# Bltp1 – Bridge-like lipid transfer protein family member 1 in Rattus norvegicus

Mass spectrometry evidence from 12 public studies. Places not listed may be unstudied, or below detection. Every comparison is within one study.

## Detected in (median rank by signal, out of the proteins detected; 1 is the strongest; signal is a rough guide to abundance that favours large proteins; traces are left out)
* hippocampus; #2600 of 8000 (3 studies, 2100 to 2800)
* frontal cortex; #2200 of 5800 (2 studies, 1300 to 3100)
* INS-1E cells; #3700 of 10000 (1 study)
* medial prefrontal cortex; #2700 of 4500 (1 study)
* cerebral cortex; #2600 of 3900 (1 study)
* spinal cord; #3900 of 6700 (2 studies, 3000 to 4700)
* cerebellum molecular layer; #3400 of 5100 (1 study)
* bone marrow mesenchymal stromal cells; #4800 of 7300 (1 study)

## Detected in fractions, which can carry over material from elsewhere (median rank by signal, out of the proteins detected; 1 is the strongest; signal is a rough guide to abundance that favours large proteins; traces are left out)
* frontal cortex, synaptosomes; #950 of 6700 (1 study)
* INS-1E cells, membranes; #2000 of 9300 (1 study)
* INS-1E cells, nucleus; #2600 of 9300 (1 study)

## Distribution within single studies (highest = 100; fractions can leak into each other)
* fractions of INS-1E cells: membranes 100, nucleus 74, whole 42

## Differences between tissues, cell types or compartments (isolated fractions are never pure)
* Rattus norvegicus INS-1E cells | membrane fraction vs total lysate | 1.9-fold higher (n=3)
* Rattus norvegicus INS-1E cells | nucleus vs total lysate | 1.6-fold higher (n=3)